# UDP-sugar transporter UST74c (frc), Drosophila melanogaster

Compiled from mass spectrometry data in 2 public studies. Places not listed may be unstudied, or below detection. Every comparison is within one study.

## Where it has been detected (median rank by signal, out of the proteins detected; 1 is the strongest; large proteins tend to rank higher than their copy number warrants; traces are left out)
S2R+ cells — no. 2000 of 4200 (1 study)

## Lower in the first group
dissected guts of adult male Drosophila melanogaster; P. entomophila infection (16 h) vs uninfected: 1.6-fold (n=5)
dissected guts of adult female Drosophila melanogaster; P. entomophila infection (16 h) vs uninfected: 1.6-fold (n=5)